**Danio rerio usp2a Ubiquitin carboxyl-terminal hydrolase [ENSDARP00000119800]**

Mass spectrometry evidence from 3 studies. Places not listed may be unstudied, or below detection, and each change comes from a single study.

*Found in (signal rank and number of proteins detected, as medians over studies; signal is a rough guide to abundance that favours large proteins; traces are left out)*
sperm; #1900 of 4700 (1 study)
ventricle; #2800 of 5000 (1 study)
atrium; #3700 of 5300 (1 study)
larval trunk; #4300 of 6800 (1 study)